Protein phosphatase 1 co-immunoprecipitates versus control IgG from uninfected human foreskin fibroblasts at 96 hours

PP1 is a serine/threonine phosphatase that works as a holoenzyme: a catalytic subunit joined by one of many regulatory subunits that direct it to particular substrates and locations. Lysates of mock-infected human foreskin fibroblasts, harvested 96 hours after mock infection, were immunoprecipitated with an anti-PP1 antibody or with control IgG. This separates PP1-associated proteins from background binding to the antibody and beads.

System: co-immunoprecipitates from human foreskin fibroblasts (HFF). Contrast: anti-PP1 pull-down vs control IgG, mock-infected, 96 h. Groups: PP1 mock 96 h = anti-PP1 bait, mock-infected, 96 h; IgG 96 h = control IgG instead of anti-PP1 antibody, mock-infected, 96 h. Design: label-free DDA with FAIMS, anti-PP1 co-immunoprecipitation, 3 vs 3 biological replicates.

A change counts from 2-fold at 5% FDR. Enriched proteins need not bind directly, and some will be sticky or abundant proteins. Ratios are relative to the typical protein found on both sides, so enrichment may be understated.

Of 278 proteins tested, 30 were enriched.

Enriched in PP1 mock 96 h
{"gene": "TRIOBP", "fold change": "63x", "same direction in": "3/3"}

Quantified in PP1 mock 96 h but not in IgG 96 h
{"gene": "PPP1R2/PPP1R2B", "replicates detected": "3/3"}
{"gene": "PPP1R18", "replicates detected": "3/3"}
{"gene": "PPP1R12A", "replicates detected": "3/3"}
{"gene": "PPP1R9B", "replicates detected": "3/3"}
{"gene": "PPP1CC", "replicates detected": "3/3"}
{"gene": "PPP1R8", "replicates detected": "3/3"}
{"gene": "TRAPPC14", "replicates detected": "3/3"}
{"gene": "TRAPPC10", "replicates detected": "3/3"}
{"gene": "PPP1R12C", "replicates detected": "3/3"}
{"gene": "TRAPPC3", "replicates detected": "3/3"}
{"gene": "DTX3L", "replicates detected": "3/3"}
{"gene": "DNAAF10", "replicates detected": "3/3"}
{"gene": "TRAPPC9", "replicates detected": "3/3"}
{"gene": "SH3PXD2B", "replicates detected": "3/3"}
{"gene": "RPAP3", "replicates detected": "3/3"}
{"gene": "TRAPPC2L", "replicates detected": "3/3"}
{"gene": "URI1", "replicates detected": "3/3"}
{"gene": "CNST", "replicates detected": "3/3"}
{"gene": "UACA", "replicates detected": "3/3"}
{"gene": "TRAPPC5", "replicates detected": "3/3"}
{"gene": "RUVBL1", "replicates detected": "3/3"}
{"gene": "TRAPPC6B", "replicates detected": "3/3"}
{"gene": "YLPM1", "replicates detected": "3/3"}
{"gene": "PPP1R11", "replicates detected": "3/3"}
{"gene": "TPRN", "replicates detected": "3/3"}
{"gene": "ATP5MG", "replicates detected": "3/3"}
{"gene": "MX2", "replicates detected": "3/3"}
{"gene": "PPP1R7", "replicates detected": "3/3"}
{"gene": "PPP1R10", "replicates detected": "3/3"}

Classic PP1 regulatory subunits are found only with the PP1 antibody, including inhibitor-2, NIPP1, the myosin phosphatase targeting subunits MYPT1 (PPP1R12A) and PPP1R12C, and neurabin-2. The actin-binding TRIOBP is strongly enriched. TRAPP trafficking complex subunits are again co-purified.